# LOC102554591 in Rattus norvegicus

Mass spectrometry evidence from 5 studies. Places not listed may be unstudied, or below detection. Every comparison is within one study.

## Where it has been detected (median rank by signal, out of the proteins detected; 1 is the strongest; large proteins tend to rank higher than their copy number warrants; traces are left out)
- frontal cortex | no. 1600 of 6700 (1 study)
- spinal dorsal horn | no. 830 of 1700 (1 study)
- medial amygdala | no. 1800 of 4500 (1 study)
- neocortex | no. 1500 of 3300 (1 study)
- cortical neurons | no. 2800 of 4700 (1 study)

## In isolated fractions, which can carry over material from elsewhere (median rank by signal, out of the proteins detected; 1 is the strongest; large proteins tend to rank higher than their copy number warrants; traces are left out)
- frontal cortex, synaptosomes | no. 1500 of 6700 (1 study)